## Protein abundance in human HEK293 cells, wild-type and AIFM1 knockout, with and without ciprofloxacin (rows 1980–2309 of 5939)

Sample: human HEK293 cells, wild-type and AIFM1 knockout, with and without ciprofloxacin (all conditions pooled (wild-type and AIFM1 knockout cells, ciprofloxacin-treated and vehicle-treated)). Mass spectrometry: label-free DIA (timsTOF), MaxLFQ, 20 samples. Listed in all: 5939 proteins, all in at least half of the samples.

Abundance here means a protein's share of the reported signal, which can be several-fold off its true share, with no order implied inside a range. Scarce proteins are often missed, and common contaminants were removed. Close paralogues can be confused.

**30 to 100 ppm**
AFF4 (AF4/FMR2 family member 4)
AGO2 (Protein argonaute-2)
AGPAT4 (1-acyl-sn-glycerol-3-phosphate acyltransferase delta)
AK6 (Adenylate kinase isoenzyme 6)
AKAP9 (A-kinase anchor protein 9)
AKR7A2 (Aflatoxin B1 aldehyde reductase member 2)
ALDH1L2 (Mitochondrial 10-formyltetrahydrofolate dehydrogenase)
ALDH5A1 (Succinate-semialdehyde dehydrogenase, mitochondrial)
ALDH6A1 (Methylmalonate-semialdehyde/malonate-semialdehyde dehydrogenase [acylating], mitochondrial)
ALG8 (Dolichyl pyrophosphate Glc1Man9GlcNAc2 alpha-1,3-glucosyltransferase)
AMPD2 (AMP deaminase 2)
AP2A2 (AP-2 complex subunit alpha-2)
AP4M1 (AP-4 complex subunit mu-1)
API5 (Apoptosis inhibitor 5)
APLP2 (Amyloid beta precursor like protein 2)
ARFGAP2 (ADP-ribosylation factor GTPase-activating protein 2)
ARFGEF1 (Brefeldin A-inhibited guanine nucleotide-exchange protein 1)
ARHGEF18 (Rho guanine nucleotide exchange factor 18)
ARID1B (AT-rich interactive domain-containing protein 1B)
ARID3B (AT-rich interactive domain-containing protein 3B)
ARID4B (AT-rich interactive domain-containing protein 4B)
ARPC5 (Actin-related protein 2/3 complex subunit 5)
ATG4B (Cysteine protease ATG4B)
ATP1B3 (Sodium/potassium-transporting ATPase subunit beta-3)
ATPAF1 (ATP synthase mitochondrial F1 complex assembly factor 1)
AVEN (Cell death regulator Aven)
BCAT1 (Branched-chain-amino-acid aminotransferase, cytosolic)
BCAT2 (Branched-chain-amino-acid aminotransferase, mitochondrial)
BDH2 (Dehydrogenase/reductase SDR family member 6)
BRAT1 (Integrator complex assembly factor BRAT1)
BRCC3 (Lys-63-specific deubiquitinase BRCC36)
BUB1B (Mitotic checkpoint serine/threonine-protein kinase BUB1 beta)
C1orf52 (UPF0690 protein C1orf52)
C2CD5 (C2 domain-containing protein 5)
CCDC88A (Girdin)
CCDC9 (Coiled-coil domain-containing protein 9)
CD2AP (CD2-associated protein)
CDK5RAP3 (CDK5 regulatory subunit-associated protein 3)
CENPE (Centromere-associated protein E)
CIAPIN1 (Anamorsin)
CKAP4 (Cytoskeleton-associated protein 4)
CLIP1 (CAP-Gly domain-containing linker protein 1)
CLTA (Clathrin light chain A)
CNN2 (Calponin-2)
CRABP2 (Cellular retinoic acid-binding protein 2)
CSNK1E (Casein kinase I isoform epsilon)
CSRP2 (Cysteine and glycine-rich protein 2)
CTDP1 (RNA polymerase II subunit A C-terminal domain phosphatase)
CTSB (Cathepsin B)
CUL3 (Cullin-3)
CXXC1 (CXXC-type zinc finger protein 1)
DACH1 (Dachshund homolog 1)
DAPK3 (Death-associated protein kinase 3)
DCAF5 (DDB1- and CUL4-associated factor 5)
DCXR (L-xylulose reductase)
DDAH2 (Putative hydrolase DDAH2)
DECR1 (2,4-dienoyl-CoA reductase [(3E)-enoyl-CoA-producing], mitochondrial)
DENND2B (DENN domain-containing protein 2B)
DENND4A (C-myc promoter-binding protein)
DHFR (Dihydrofolate reductase)
DHX57 (Putative ATP-dependent RNA helicase DHX57)
DIABLO (Diablo IAP-binding mitochondrial protein)
DIP2B (Disco-interacting protein 2 homolog B)
DLG1 (Disks large homolog 1)
DNAJB12 (DnaJ homolog subfamily B member 12)
DNAJC8 (DnaJ homolog subfamily C member 8)
DOCK1 (Dedicator of cytokinesis protein 1)
DSG2 (Desmoglein-2)
DTYMK (Thymidylate kinase)
DUS3L (tRNA-dihydrouridine(47) synthase [NAD(P)(+)]-like)
DUSP3 (Dual specificity protein phosphatase 3)
DVL2 (Segment polarity protein dishevelled homolog DVL-2)
EARS2 (Nondiscriminating glutamyl-tRNA synthetase EARS2, mitochondrial)
EFL1 (Elongation factor-like GTPase 1)
EHD4 (EH domain-containing protein 4)
EIF2AK4 (eIF-2-alpha kinase GCN2)
EIF2B1 (Translation initiation factor eIF2B subunit alpha)
EIF2B4 (Translation initiation factor eIF2B subunit delta)
EIF2S2 (Eukaryotic translation initiation factor 2 subunit 2)
EIF4ENIF1 (Eukaryotic translation initiation factor 4E transporter)
EMC8 (ER membrane protein complex subunit 8)
EML2 (Echinoderm microtubule-associated protein-like 2)
ENO2 (Gamma-enolase)
ERAL1 (GTPase Era, mitochondrial)
ERP29 (Endoplasmic reticulum resident protein 29)
EXOSC8 (Exosome complex component RRP43)
EYA3 (Protein phosphatase EYA3)
FAM120A (Constitutive coactivator of PPAR-gamma-like protein 1)
FAM20B (Glycosaminoglycan xylosylkinase)
FASTKD2 (FAST kinase domain-containing protein 2, mitochondrial)
FLAD1 (FAD synthase)
FOXK1 (Forkhead box protein K1)
FSD1 (Fibronectin type III and SPRY domain-containing protein 1)
FUCA2 (Plasma alpha-L-fucosidase)
GAA (Lysosomal alpha-glucosidase)
GALNT1 (Polypeptide N-acetylgalactosaminyltransferase 1)
GBE1 (1,4-alpha-glucan-branching enzyme)
GCFC2 (Intron Large complex component GCFC2)
GCLC (Glutamate--cysteine ligase catalytic subunit)
GGCT (Gamma-glutamylcyclotransferase)
GIT1 (ARF GTPase-activating protein GIT1)
GK (Glycerol kinase)
GLG1 (Golgi apparatus protein 1)
GNA11 (Guanine nucleotide-binding protein subunit alpha-11)
GOLGA2 (Golgin subfamily A member 2)
GOLGA3 (Golgin subfamily A member 3)
GOLGA4 (Golgin subfamily A member 4)
GOLGA5 (Golgin subfamily A member 5)
GORASP2 (Golgi reassembly-stacking protein 2)
GPAT4 (Glycerol-3-phosphate acyltransferase 4)
GPD2 (Glycerol-3-phosphate dehydrogenase, mitochondrial)
GPN3 (GPN-loop GTPase 3)
GRK2 (Beta-adrenergic receptor kinase 1)
HCFC1 (Host cell factor 1)
HIKESHI (Protein Hikeshi)
HNRNPLL (Heterogeneous nuclear ribonucleoprotein L-like)
HOOK3 (Protein Hook homolog 3)
HSP90AB4P (Putative heat shock protein HSP 90-beta 4)
IFT46 (Intraflagellar transport protein 46 homolog)
INPP5F (Phosphatidylinositide phosphatase SAC2)
INPPL1 (Phosphatidylinositol 3,4,5-trisphosphate 5-phosphatase 2)
INTS12 (Integrator complex subunit 12)
INTS2 (Integrator complex subunit 2)
INTS3 (Integrator complex subunit 3)
INTS7 (Integrator complex subunit 7)
INTS8 (Integrator complex subunit 8)
IQGAP3 (Ras GTPase-activating-like protein IQGAP3)
IRAK1 (Interleukin-1 receptor-associated kinase 1)
ISCA2 (Iron-sulfur cluster assembly 2 homolog, mitochondrial)
ITPA (Inosine triphosphate pyrophosphatase)
ITSN2 (Intersectin-2)
KBTBD6 (Kelch repeat and BTB domain-containing protein 6)
KEAP1 (Kelch-like ECH-associated protein 1)
KLHDC4 (Kelch domain-containing protein 4)
KNL1 (Outer kinetochore KNL1 complex subunit KNL1)
KRT8 (Keratin, type II cytoskeletal 8)
KYAT3 (Kynurenine--oxoglutarate transaminase 3)
LARP4B (La-related protein 4B)
LARP7 (La-related protein 7)
LASP1 (LIM and SH3 domain protein 1)
LIG1 (DNA ligase 1)
LMO7 (LIM domain only protein 7)
LRRC57 (Leucine-rich repeat-containing protein 57)
LYPLA1 (Acyl-protein thioesterase 1)
MAEA (E3 ubiquitin-protein transferase MAEA)
MAP2K1 (Dual specificity mitogen-activated protein kinase kinase 1)
MAP4K4 (Mitogen-activated protein kinase kinase kinase kinase 4)
MAPRE2 (Microtubule-associated protein RP/EB family member 2)
MARK2 (Serine/threonine-protein kinase MARK2)
MAVS (Mitochondrial antiviral-signaling protein)
MED1 (Mediator of RNA polymerase II transcription subunit 1)
METAP2 (Methionine aminopeptidase 2)
METTL3 (N(6)-adenosine-methyltransferase catalytic subunit METTL3)
MFSD10 (Major facilitator superfamily domain-containing protein 10)
MIA2 (Melanoma inhibitory activity protein 2)
MICAL3 ([F-actin]-monooxygenase MICAL3)
MINDY3 (Ubiquitin carboxyl-terminal hydrolase MINDY-3)
MPC2 (Mitochondrial pyruvate carrier 2)
MPP2 (MAGUK p55 subfamily member 2)
MRPL16 (Large ribosomal subunit protein uL16m)
MRPL22 (Large ribosomal subunit protein uL22m)
MRPL39 (Large ribosomal subunit protein mL39)
MRPL58 (Large ribosomal subunit protein mL62)
MRPS24 (Small ribosomal subunit protein uS3m)
MRPS31 (Small ribosomal subunit protein mS31)
MTHFS (5-formyltetrahydrofolate cyclo-ligase)
MTIF2 (Translation initiation factor IF-2, mitochondrial)
MTOR (Serine/threonine-protein kinase mTOR)
MVB12A (Multivesicular body subunit 12A)
MVD (Diphosphomevalonate decarboxylase)
MYO1C (Unconventional myosin-Ic)
NADK2 (NAD kinase 2, mitochondrial)
NAF1 (H/ACA ribonucleoprotein complex non-core subunit NAF1)
NCAPD3 (Condensin-2 complex subunit D3)
NCAPG2 (Condensin-2 complex subunit G2)
NFS1 (Cysteine desulfurase)
NME3 (Nucleoside diphosphate kinase 3)
NOC2L (Nucleolar complex protein 2 homolog)
NOM1 (Nucleolar MIF4G domain-containing protein 1)
NPLOC4 (Nuclear protein localization protein 4 homolog)
NRBF2 (Nuclear receptor-binding factor 2)
NRF1 (Nuclear respiratory factor 1)
NT5C3B (7-methylguanosine phosphate-specific 5'-nucleotidase)
NUDT3 (Diphosphoinositol polyphosphate phosphohydrolase 1)
NUP54 (Nucleoporin p54)
NUP85 (Nuclear pore complex protein Nup85)
OBI1 (ORC ubiquitin ligase 1)
OGFOD1 (Prolyl 3-hydroxylase OGFOD1)
OGT (UDP-N-acetylglucosamine--peptide N-acetylglucosaminyltransferase 110 kDa subunit)
P4HA1 (Prolyl 4-hydroxylase subunit alpha-1)
PAK4 (Serine/threonine-protein kinase PAK 4)
PALD1 (Paladin)
PCNP (PEST proteolytic signal-containing nuclear protein)
PDLIM1 (PDZ and LIM domain protein 1)
PEX5 (Peroxisomal targeting signal 1 receptor)
PFKFB2 (6-phosphofructo-2-kinase/fructose-2,6-bisphosphatase 2)
PFKFB3 (6-phosphofructo-2-kinase/fructose-2,6-bisphosphatase 3)
PHKB (Phosphorylase b kinase regulatory subunit beta)
PI4KA (Phosphatidylinositol 4-kinase alpha)
PIH1D1 (PIH1 domain-containing protein 1)
PIK3C2A (Phosphatidylinositol 4-phosphate 3-kinase C2 domain-containing subunit alpha)
PKN1 (Serine/threonine-protein kinase N1)
PLD3 (5'-3' exonuclease PLD3)
POP1 (Ribonucleases P/MRP protein subunit POP1)
PPFIA1 (Liprin-alpha-1)
PPID (Peptidyl-prolyl cis-trans isomerase D)
PPM1B (Protein phosphatase 1B)
PPP4R3A (Serine/threonine-protein phosphatase 4 regulatory subunit 3A)
PPP6R1 (Serine/threonine-protein phosphatase 6 regulatory subunit 1)
PRKACB (cAMP-dependent protein kinase catalytic subunit beta)
PRRC2B (Protein PRRC2B)
PSMD10 (26S proteasome non-ATPase regulatory subunit 10)
PSME3IP1 (PSME3-interacting protein)
PTGFRN (Prostaglandin F2 receptor negative regulator)
PTMS (Parathymosin)
PURA (Transcriptional activator protein Pur-alpha)
PWP2 (Periodic tryptophan protein 2 homolog)
PYCR2 (Pyrroline-5-carboxylate reductase 2)
QPRT (Nicotinate-nucleotide pyrophosphorylase [carboxylating])
QRICH1 (Transcriptional regulator QRICH1)
RABGAP1 (Rab GTPase-activating protein 1)
RABGGTA (Geranylgeranyl transferase type-2 subunit alpha)
RABIF (Guanine nucleotide exchange factor MSS4)
RAC3 (Ras-related C3 botulinum toxin substrate 3)
RAD1 (Cell cycle checkpoint protein RAD1)
RALBP1 (RalA-binding protein 1)
RALGAPB (Ral GTPase-activating protein subunit beta)
RANBP6 (Ran-binding protein 6)
RAP1B (Ras-related protein Rap-1b)
RAP2C (Ras-related protein Rap-2c)
RBFOX2/RBFOX1 (RNA binding protein fox-1 homolog 2)
RBM14 (RNA-binding protein 14)
RBM27 (RNA-binding protein 27)
RBM3 (RNA-binding protein 3)
RBM33 (RNA-binding protein 33)
RBM4 (RNA-binding protein 4)
RBM7 (RNA-binding protein 7)
RDH10 (Retinol dehydrogenase 10)
RFC1 (Replication factor C subunit 1)
RFC3 (Replication factor C subunit 3)
RHOT1 (Mitochondrial Rho GTPase 1)
RHOT2 (Mitochondrial Rho GTPase 2)
RIF1 (Telomere-associated protein RIF1)
RNF14 (E3 ubiquitin-protein ligase RNF14)
RPAP2 (Putative RNA polymerase II subunit B1 CTD phosphatase RPAP2)
RPL37A (Large ribosomal subunit protein eL43)
RTCA (RNA 3'-terminal phosphate cyclase)
SARM1 (NAD(+) hydrolase SARM1)
SARS2 (Serine--tRNA ligase, mitochondrial)
SBF1 (Myotubularin-related protein 5)
SCAF4 (SR-related and CTD-associated factor 4)
SCARB2 (Lysosome membrane protein 2)
SCPEP1 (Retinoid-inducible serine carboxypeptidase)
SEC23B (Protein transport protein Sec23B)
SEC24A (Protein transport protein Sec24A)
SEC31A (Protein transport protein Sec31A)
SEC62 (Translocation protein SEC62)
SETD3 (Actin-histidine N-methyltransferase)
SETDB1 (Histone-lysine N-methyltransferase SETDB1)
SFXN4 (Sideroflexin-4)
SGPL1 (Sphingosine-1-phosphate lyase 1)
SLC25A15 (Mitochondrial ornithine transporter 1)
SMAD2 (Mothers against decapentaplegic homolog 2)
SMAP2 (Stromal membrane-associated protein 2)
SNX15 (Sorting nexin-15)
SNX9 (Sorting nexin-9)
SOX9 (Transcription factor SOX-9)
SPRYD4 (SPRY domain-containing protein 4)
SPTLC2 (Serine palmitoyltransferase 2)
SQSTM1 (Sequestosome-1)
SRC (Proto-oncogene tyrosine-protein kinase Src)
SRP68 (Signal recognition particle subunit SRP68)
SRPRA (Signal recognition particle receptor subunit alpha)
SRRM1 (Serine/arginine repetitive matrix protein 1)
STEAP3 (Metalloreductase STEAP3)
STK10 (Serine/threonine-protein kinase 10)
STK11IP (Serine/threonine-protein kinase 11-interacting protein)
SUDS3 (Sin3 histone deacetylase corepressor complex component SDS3)
SUMF2 (Inactive C-alpha-formylglycine-generating enzyme 2)
SURF2 (Surfeit locus protein 2)
TAGLN2 (Transgelin-2)
TBCK (TBC domain-containing protein kinase-like protein)
TBK1 (Serine/threonine-protein kinase TBK1)
TBL2 (Transducin beta-like protein 2)
TCAF1 (TRPM8 channel-associated factor 1)
TFB2M (Dimethyladenosine transferase 2, mitochondrial)
THADA (tRNA (32-2'-O)-methyltransferase regulator THADA)
THG1L (Probable tRNA(His) guanylyltransferase)
THOC5 (THO complex subunit 5)
THOC6 (THO complex subunit 6)
THOP1 (Thimet oligopeptidase)
TIMM21 (Mitochondrial import inner membrane translocase subunit Tim21)
TJAP1 (Tight junction-associated protein 1)
TMEM126A (Transmembrane protein 126A)
TMEM38B (Trimeric intracellular cation channel type B)
TMF1 (TATA element modulatory factor)
TRIM65 (E3 ubiquitin-protein ligase TRIM65)
TRIP6 (Thyroid receptor-interacting protein 6)
TRRAP (Transformation/transcription domain-associated protein)
TRUB1 (Pseudouridylate synthase TRUB1)
TSC2 (Tuberin)
TSSC4 (U5 small nuclear ribonucleoprotein TSSC4)
UBAC2 (Ubiquitin-associated domain-containing protein 2)
UBE2H (Ubiquitin-conjugating enzyme E2 H)
UQCR10 (Cytochrome b-c1 complex subunit 9)
URM1 (Ubiquitin-related modifier 1)
USP13 (Ubiquitin carboxyl-terminal hydrolase 13)
UTP25 (U3 small nucleolar RNA-associated protein 25 homolog)
VPS16 (Vacuolar protein sorting-associated protein 16 homolog)
VPS52 (Vacuolar protein sorting-associated protein 52 homolog)
VWA8 (von Willebrand factor A domain-containing protein 8)
WARS2 (Tryptophan--tRNA ligase, mitochondrial)
WASF1 (Actin-binding protein WASF1)
WASHC2A (WASH complex subunit 2A)
WDCP (WD repeat and coiled-coil-containing protein)
WDFY1 (WD repeat and FYVE domain-containing protein 1)
WDR11 (WD repeat-containing protein 11)
WDR26 (WD repeat-containing protein 26)
WDR36 (WD repeat-containing protein 36)
WDR75 (WD repeat-containing protein 75)
WIPI2 (WD repeat domain phosphoinositide-interacting protein 2)
XIAP (E3 ubiquitin-protein ligase XIAP)
YLPM1 (YLP motif-containing protein 1)
YTHDC1 (YTH domain-containing protein 1)
YTHDC2 (3'-5' RNA helicase YTHDC2)
ZC3HAV1L (Zinc finger CCCH-type antiviral protein 1-like)
ZC3HC1 (Zinc finger C3HC-type protein 1)
ZCCHC8 (Zinc finger CCHC domain-containing protein 8)
ZNF207 (BUB3-interacting and GLEBS motif-containing protein ZNF207)
ZNF281 (Zinc finger protein 281)